# IFT140 C1360R versus wild-type IFT140 affinity purification from human HEK293 cells

The ciliary protein IFT140 is part of intraflagellar transport complex A, which drives retrograde transport in cilia and helps bring signalling proteins into the cilium. C1360R is one of many disease-associated missense changes in IFT140. Tagged wild-type and C1360R IFT140 were stably expressed in HEK293 cells and purified with Strep-Tactin beads so that their bound proteins could be compared.

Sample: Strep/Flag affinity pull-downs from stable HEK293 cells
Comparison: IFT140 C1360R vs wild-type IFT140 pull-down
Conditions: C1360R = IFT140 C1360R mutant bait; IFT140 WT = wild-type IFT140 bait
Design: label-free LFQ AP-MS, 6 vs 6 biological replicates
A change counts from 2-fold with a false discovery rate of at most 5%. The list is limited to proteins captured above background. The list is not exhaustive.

Of 2412 proteins compared, none was higher and 4 lower in “C1360R” than in “IFT140 WT”.

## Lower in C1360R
WDR35, WD repeat-containing protein 35: 3x, 6/6 agree, q=0.01
IFT122, Intraflagellar transport protein 122 homolog: 2.4x, 6/6 agree, q=0.0009
TTC21B, Tetratricopeptide repeat protein 21B: 2.3x, 6/6 agree, q=0.002
WDR19, WD repeat-containing protein 19: 2.3x, 6/6 agree, q=0.0003

The C1360R bait pulls down less of four other IFT-A subunits: WDR35, IFT122, TTC21B and WDR19. The reductions are two- to threefold, which points to a partial rather than complete loss of complex binding.